## Septin9 – Septin-9 in Mus musculus (entries 1 to 264 of 529)

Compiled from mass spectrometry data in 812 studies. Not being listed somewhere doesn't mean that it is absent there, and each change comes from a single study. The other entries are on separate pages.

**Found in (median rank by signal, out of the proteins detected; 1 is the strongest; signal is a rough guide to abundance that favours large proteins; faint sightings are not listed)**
liver sinusoidal endothelial cells [no. 110 of 6500 (1 study)]
liver endothelial cells [no. 140 of 4100 (1 study)]
activated splenocytes [no. 170 of 5000 (1 study)]
peritoneal mast cells [no. 190 of 4700 (1 study)]
LLC cells [no. 210 of 5500 (1 study)]
natural killer cells [no. 200 of 4600 (1 study)]
embryo head [no. 260 of 7400 (1 study)]
cytotoxic T cells [no. 260 of 6600 (5 studies, 240 to 270)]
pericytes [no. 240 of 5000 (1 study)]
spinal cord neural stem cells [no. 260 of 5400 (1 study)]
spleen T cells [no. 200 of 3300 (1 study)]
B16 cells [no. 260 of 5600 (1 study)]
MH22a cells [no. 290 of 6300 (1 study)]
activated CD4+ T cells [no. 260 of 4600 (2 studies, 230 to 280)]
mast cells [no. 320 of 6600 (1 study)]
muscle stem cells [no. 300 of 5900 (2 studies, 220 to 390)]
bEnd.3 cells [no. 290 of 5300 (2 studies, 270 to 300)]
B16-F10 cells [no. 350 of 7400 (1 study)]
Th2 cells [no. 350 of 7200 (2 studies, 320 to 390)]
cortical astrocytes [no. 140 of 1200 (1 study)]
glomeruli [no. 420 of 9700 (1 study)]
T cells [no. 300 of 5100 (4 studies, 200 to 360)]
blood basophils [no. 260 of 3700 (1 study)]
MC3T3 cells [no. 95 of 480 (1 study)]
NCU10K cells [no. 260 of 3600 (1 study)]
bone marrow inflammatory monocytes [no. 360 of 6700 (1 study)]
T-cell blasts [no. 280 of 4100 (1 study)]
tenocytes [no. 350 of 6200 (1 study)]
blood progenitor cells [no. 420 of 8300 (1 study)]
γδT17 cells [no. 360 of 6100 (1 study)]
thymus [no. 420 of 7800 (3 studies, 300 to 450)]
naive CD8+ T cells [no. 330 of 4700 (2 studies, 300 to 350)]
LM3 cells [no. 360 of 5800 (1 study)]
glomerular endothelial cells [no. 310 of 4000 (1 study)]
CD4+ T cells [no. 380 of 6100 (9 studies, middle half 300 to 420)]
sciatic nerve [no. 370 of 5500 (6 studies, 290 to 580)]
neural stem cells [no. 300 of 3600 (4 studies, 120 to 1600)]
CD8+ T cells [no. 410 of 6500 (15 studies, middle half 260 to 560)]
skin fibroblasts [no. 380 of 5400 (1 study)]
lymph node T cells [no. 440 of 7000 (1 study)]
C2C12 cells [no. 420 of 6100 (2 studies, 340 to 490)]
NIH-3T3 cells [no. 380 of 4900 (7 studies, 270 to 500)]
nucleus pulposus [no. 350 of 4300 (1 study)]
naive CD4+ T cells [no. 320 of 3500 (4 studies, 260 to 390)]
induced regulatory T cells [no. 340 of 3800 (1 study)]
neural progenitor cells [no. 270 of 2400 (3 studies, 220 to 540)]
peripheral nerve [no. 300 of 2900 (1 study)]
fibroblasts [no. 450 of 6400 (2 studies, 250 to 650)]
cortico-hippocampal neurons [no. 350 of 3800 (1 study)]
iKras PDAC cells [no. 400 of 5100 (1 study)]
mesangial cells [no. 340 of 3500 (1 study)]
Ba/F3 cells [no. 400 of 4900 (3 studies, 230 to 460)]
neocortex [no. 410 of 5100 (1 study)]
posterior presomitic mesoderm [no. 500 of 7400 (1 study)]
ML-1 cells [no. 490 of 7000 (1 study)]
somites [no. 500 of 7500 (1 study)]
E0771 cells [no. 460 of 6000 (1 study)]
anterior presomitic mesoderm [no. 520 of 7500 (1 study)]
kidney glomerulus [no. 560 of 8800 (1 study)]
hippocampal neurons [no. 520 of 7300 (2 studies, 270 to 780)]
MutuDC cells [no. 500 of 6400 (1 study)]
primary myoblasts [no. 470 of 5000 (2 studies, 450 to 490)]
blood myeloid cells [no. 510 of 6000 (1 study)]
head [no. 510 of 5800 (1 study)]
spinal cord stem cell cultures [no. 480 of 4900 (1 study)]
preMegE bone marrow progenitors [no. 450 of 4200 (1 study)]
spleen [no. 550 of 6300 (12 studies, middle half 430 to 710)]
brain endothelial cells [no. 390 of 3100 (7 studies, 360 to 820)]
aortic arch [no. 320 of 1900 (2 studies, 310 to 330)]
dorsal root ganglion [no. 640 of 7900 (3 studies, 290 to 690)]
osteoclasts [no. 430 of 3400 (1 study)]
muscle satellite cells [no. 380 of 2700 (1 study)]
splenic red pulp macrophages [no. 600 of 6400 (1 study)]
cortical cultures (Mus musculus with Human alphaherpesvirus 1) [no. 480 of 4100 (1 study)]
spinal cord macrophages [no. 690 of 8400 (1 study)]
ovary [no. 640 of 6900 (2 studies, 430 to 840)]
lung tumor [no. 550 of 5000 (2 studies, 370 to 720)]
thalamus [no. 560 of 5200 (2 studies, 280 to 830)]
tail tendon [no. 380 of 2300 (1 study)]
lung fibroblasts [no. 680 of 7100 (1 study)]
retinal progenitor cells [no. 560 of 4700 (1 study)]
cardiac outflow tract [no. 650 of 6200 (1 study)]
peritoneal exudate cells [no. 570 of 4700 (1 study)]
colon (Mus musculus with Citrobacter rodentium) [no. 580 of 4700 (1 study)]
epididymal white adipose tissue [no. 590 of 4800 (5 studies, 440 to 660)]
gonadal white adipocytes [no. 750 of 7600 (1 study)]
pancreatic epithelial cells [no. 630 of 5400 (1 study)]
CLU177 cells [no. 560 of 4100 (1 study)]
MPC3 cells [no. 450 of 2500 (1 study)]
forebrain [no. 610 of 4700 (2 studies, 570 to 650)]
activated T cells [no. 420 of 2300 (1 study)]
cortical thymic epithelial cells [no. 480 of 2900 (1 study)]
Neuro-2a cells [no. 650 of 5200 (4 studies, 510 to 700)]
thoracic aorta [no. 600 of 4400 (2 studies, 340 to 850)]
preosteoclasts [no. 680 of 5600 (1 study)]
neuroblastoma tumor [no. 830 of 8200 (2 studies, 670 to 990)]
skin [no. 480 of 2700 (3 studies, 400 to 990)]
TtT/GF cells [no. 410 of 2000 (1 study)]
periodontal ligament [no. 210 of 500 (1 study)]
Hoxb8-FL cells [no. 480 of 2600 (1 study)]
splenic CD4+ T cells [no. 390 of 1700 (1 study)]
cortical neurons (Mus musculus with West Nile virus) [no. 670 of 4800 (1 study)]
bone marrow [no. 640 of 4400 (4 studies, 480 to 1100)]
reprogrammed hepatocytes [no. 600 of 3800 (1 study)]
lymph node fibroblastic reticular cells [no. 510 of 2800 (1 study)]
bone marrow neutrophils [no. 600 of 3700 (4 studies, 380 to 1100)]
leukemia stem cells [no. 770 of 6100 (2 studies, 650 to 880)]
AML cells [no. 740 of 5600 (1 study)]
aorta [no. 520 of 2800 (6 studies, 380 to 660)]
Th17 cells [no. 680 of 4600 (2 studies, 520 to 830)]
prefrontal cortex [no. 760 of 5600 (4 studies, 650 to 1200)]
mammary tumor cells [no. 540 of 2800 (2 studies, 420 to 660)]
kidney medullary cells [no. 660 of 4200 (1 study)]
3T3-L1 adipocytes [no. 560 of 3000 (1 study)]
stomach [no. 900 of 7700 (3 studies, 750 to 1200)]
sublingual gland [no. 640 of 3900 (1 study)]
peritoneal macrophages [no. 860 of 6800 (1 study)]
GT1-7 cells [no. 640 of 3700 (1 study)]
pluripotent stem cells [no. 880 of 7000 (1 study)]
macrophages [no. 780 of 5500 (2 studies, 420 to 1100)]
marginal zone B cells [no. 730 of 4900 (1 study)]
splenic marginal zone B cells [no. 740 of 4900 (1 study)]
cortical cultures [no. 550 of 2700 (2 studies, 460 to 640)]
mIMCD-3 cells [no. 750 of 5100 (2 studies, 610 to 900)]
abscess interface (Mus musculus with Staphylococcus aureus) [no. 500 of 2200 (1 study)]
bone marrow monocytes [no. 680 of 4100 (1 study)]
brain [no. 730 of 4700 (44 studies, middle half 570 to 950)]
MEF cells [no. 770 of 5100 (1 study)]
large intestine [no. 920 of 7300 (1 study)]
KPK cells [no. 650 of 3700 (1 study)]
Hoxb8-derived macrophages [no. 710 of 4300 (1 study)]
hippocampus [no. 690 of 4100 (45 studies, middle half 600 to 860)]
pancreatic cancer cells [no. 920 of 7100 (1 study)]
calvarial osteoblasts [no. 760 of 4800 (1 study)]
glomerulus [no. 710 of 4200 (5 studies, 420 to 1200)]
small cell lung cancer cells [no. 830 of 5700 (1 study)]
cultured hippocampal neurons [no. 730 of 4400 (1 study)]
striatum [no. 760 of 4700 (11 studies, middle half 720 to 860)]
astrocytes [no. 910 of 6800 (2 studies, 740 to 1100)]
lung [no. 810 of 5400 (20 studies, middle half 690 to 1000)]
embryonic fibroblasts [no. 770 of 4800 (26 studies, middle half 500 to 970)]
pulmonary artery smooth muscle cells [no. 520 of 2200 (1 study)]
olfactory bulb [no. 670 of 3600 (3 studies, 390 to 760)]
bone marrow-derived dendritic cells (Mus musculus with Murine coronavirus) [no. 560 of 2600 (1 study)]
forearm bone [no. 900 of 6400 (1 study)]
podocytes [no. 970 of 7400 (1 study)]
kidney abscess (Mus musculus with Staphylococcus aureus) [no. 520 of 2100 (1 study)]
cardiac endothelial cells [no. 530 of 2100 (1 study)]
immortalized macrophages [no. 670 of 3400 (2 studies, 430 to 910)]
granulosa cells [no. 650 of 3200 (1 study)]
preCFU-E bone marrow progenitors [no. 770 of 4400 (1 study)]
embryo [no. 880 of 5700 (1 study)]
monocytic MDSCs [no. 500 of 1900 (1 study)]
bone marrow-derived macrophages [no. 700 of 3600 (13 studies, middle half 580 to 920)]
frontal cortex [no. 760 of 4200 (3 studies, 630 to 1400)]
alveolar type 2 cells [no. 720 of 3700 (1 study)]
lung neutrophils [no. 760 of 4000 (2 studies, 640 to 880)]
aortic root [no. 590 of 2400 (1 study)]
gastruloids [no. 860 of 5000 (1 study)]
cerebral cortex [no. 800 of 4400 (16 studies, middle half 620 to 1000)]
fetal liver HSPCs [no. 740 of 3800 (1 study)]
cancer-associated fibroblasts [no. 910 of 5500 (1 study)]
bone marrow-derived dendritic cells [no. 670 of 2900 (2 studies, 540 to 800)]
cochlea [no. 450 of 1300 (1 study)]
lung tumor-derived cells [no. 530 of 1800 (1 study)]
lung adenocarcinoma cells [no. 930 of 5500 (1 study)]
motor cortex [no. 570 of 2100 (1 study)]
midbrain [no. 900 of 5100 (1 study)]
cortical projection neurons [no. 480 of 1400 (1 study)]
cecum [no. 830 of 4200 (1 study)]
Pfa1 cells [no. 820 of 4100 (1 study)]
pancreatic islets [no. 980 of 5700 (6 studies, 530 to 1600)]
hippocampal slice culture [no. 550 of 1800 (1 study)]
ileum [no. 1000 of 6100 (1 study)]
pelvis [no. 1000 of 6100 (1 study)]
hematopoietic stem cells [no. 520 of 1500 (3 studies, 260 to 540)]
C2C12 myotubes [no. 820 of 3700 (4 studies, 210 to 1300)]
BMA3.1A7 cells [no. 1000 of 5500 (1 study)]
Hepa 1-6 cells [no. 1200 of 7800 (1 study)]
distal colon [no. 1000 of 6000 (1 study)]
skeletal muscle endothelial cells [no. 390 of 810 (1 study)]
mixed forebrain culture [no. 780 of 3300 (1 study)]
colon epithelial cells [no. 940 of 4700 (5 studies, 480 to 1800)]
testis [no. 1000 of 5500 (8 studies, middle half 820 to 1200)]
corpus callosum [no. 990 of 5100 (2 studies, 930 to 1000)]
cortex [no. 800 of 3400 (4 studies, 540 to 1100)]
visceral adipose tissue [no. 1100 of 6300 (2 studies)]
hematopoietic progenitor cells [no. 1100 of 6600 (1 study)]
brainstem [no. 980 of 5000 (2 studies, 800 to 1200)]
embryonic stem cells [no. 980 of 5000 (25 studies, middle half 860 to 1300)]
back skin [no. 840 of 3600 (1 study)]
synovial fluid [no. 620 of 2000 (1 study)]
diaphragm [no. 1100 of 6100 (1 study)]
heart endothelial cells [no. 400 of 820 (1 study)]
subcutaneous white adipose tissue [no. 1100 of 6100 (3 studies, 500 to 1300)]
hepatoma cells [no. 1300 of 8600 (1 study)]
brown adipose tissue [no. 940 of 4300 (11 studies, middle half 770 to 1000)]
Hoxb8 progenitor cells [no. 990 of 4800 (1 study)]
bone marrow-derived macrophages (Mus musculus with Mycobacterium avium) [no. 670 of 2100 (1 study)]
embryonic cerebral cortex [no. 1100 of 6200 (2 studies, 940 to 1300)]
forepaw [no. 860 of 3500 (1 study)]
intestinal epithelial cells [no. 1300 of 7300 (1 study)]
submandibular gland [no. 920 of 3900 (1 study)]
LSK hematopoietic stem and progenitor cells [no. 580 of 1500 (1 study)]
C2C12 myoblasts [no. 610 of 1700 (1 study)]
colon [no. 860 of 3300 (12 studies, middle half 760 to 1000)]
femur [no. 910 of 3700 (2 studies, 750 to 1100)]
gonadal adipose tissue [no. 1200 of 6400 (1 study)]
cortical neurons [no. 1100 of 5200 (8 studies, middle half 820 to 1100)]
suprachiasmatic nucleus [no. 590 of 1500 (1 study)]
medial prefrontal cortex [no. 740 of 2400 (1 study)]
heart left ventricle [no. 1000 of 4600 (4 studies, 870 to 1100)]
lens [no. 840 of 3100 (2 studies, 830 to 850)]
proximal colon [no. 1200 of 5900 (1 study)]
KP-1 cells [no. 920 of 3600 (1 study)]
subcutaneous adipose tissue [no. 1200 of 6200 (2 studies)]
CGR8 cells [no. 1200 of 6000 (1 study)]
adipose tissue [no. 1200 of 6500 (1 study)]
calvaria [no. 1000 of 4600 (1 study)]
lineage-negative bone marrow cells [no. 980 of 4000 (1 study)]
intestinal organoids [no. 1000 of 4600 (3 studies, 1000 to 1800)]
immortalized bone marrow-derived macrophages [no. 1000 of 4400 (5 studies, 680 to 1300)]
small intestine [no. 1200 of 6000 (2 studies, 820 to 1600)]
hepatocellular carcinoma tumor [no. 520 of 1100 (1 study)]
B cells [no. 1200 of 6000 (3 studies, 260 to 1300)]
lung endothelial cells [no. 470 of 900 (1 study)]
AML12 cells [no. 1000 of 4100 (3 studies, 560 to 1200)]
ventral tegmental area [no. 900 of 3200 (1 study)]
spermatogonia [no. 1200 of 5900 (2 studies, 1100 to 1400)]
RAW264.7 cells [no. 1100 of 4900 (5 studies, 710 to 1200)]
paw skin [no. 1300 of 6900 (2 studies, 1200 to 1400)]
intestinal crypts [no. 1000 of 3800 (2 studies, 730 to 1300)]
cortical GFP-negative cells [no. 1000 of 3900 (2 studies, 640 to 1500)]
jejunum [no. 1200 of 5400 (3 studies, 1100 to 2500)]
cardiomyocytes [no. 1300 of 5800 (2 studies, 1100 to 1500)]
EpH4 cells [no. 720 of 1800 (1 study)]
superior mesenteric artery [no. 840 of 2400 (1 study)]
bone marrow pro/pre-B cells [no. 1100 of 4200 (1 study)]
hypothalamus [no. 1100 of 3900 (9 studies, middle half 900 to 1100)]
liver [no. 1200 of 4800 (87 studies, middle half 1000 to 1500)]
muscle [no. 1000 of 3500 (2 studies, 620 to 1400)]
right atrium [no. 1300 of 5500 (2 studies, 1200 to 1300)]
intestine [no. 1500 of 7600 (3 studies, 540 to 1500)]
colon epithelium (Mus musculus with Citrobacter rodentium) [no. 1400 of 6300 (1 study)]
RAW264.7 cells (Mus musculus with Streptococcus suis) [no. 940 of 2800 (1 study)]
Hoxb8-derived neutrophils [no. 1100 of 3900 (1 study)]
Pfa1 embryonic fibroblasts [no. 800 of 1900 (1 study)]
activated B cells [no. 1600 of 7800 (2 studies, 1300 to 1900)]
spinal cord [no. 1000 of 3300 (6 studies, 590 to 1300)]
cerebrospinal fluid [no. 970 of 2800 (1 study)]
Y1 cells [no. 1100 of 3400 (1 study)]
J774A.1 cells [no. 1400 of 5900 (1 study)]
kidney (Mus musculus with Mouse kidney parvovirus) [no. 860 of 2100 (1 study)]
nucleus accumbens [no. 780 of 1700 (4 studies, 610 to 1000)]
pancreatic cancer organoids [no. 1300 of 5100 (1 study)]
IMG microglial cells [no. 1700 of 7700 (2 studies, 1400 to 2000)]
spleen B cells [no. 1500 of 5900 (2 studies)]
cultured microglia [no. 1600 of 7000 (1 study)]
RIL-175 cells [no. 830 of 1900 (1 study)]
left atrium [no. 1400 of 5300 (2 studies, 1300 to 1500)]
liver-recruited macrophages [no. 1300 of 4600 (1 study)]
kidney [no. 1400 of 5200 (22 studies, middle half 1200 to 1700)]
CT26 cells [no. 910 of 2100 (1 study)]
cerebral microvessels [no. 960 of 2300 (1 study)]